# A0A287T697 (Acetyltransferase component of pyruvate dehydrogenase complex), Hordeum vulgare

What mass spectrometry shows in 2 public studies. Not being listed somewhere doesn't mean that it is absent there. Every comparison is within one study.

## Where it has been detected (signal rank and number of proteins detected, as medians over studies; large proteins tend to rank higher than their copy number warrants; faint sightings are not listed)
  root: rank 270 of 1900 (1 study)
  shoot: rank 410 of 1800 (1 study)
  root tip: rank 880 of 3900 (1 study)

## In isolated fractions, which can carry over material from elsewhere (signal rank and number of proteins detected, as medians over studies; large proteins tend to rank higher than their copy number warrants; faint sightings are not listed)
  root tip, chromosome-depleted fraction: rank 810 of 4200 (1 study)
  root tip, chromosomes: rank 840 of 3400 (1 study)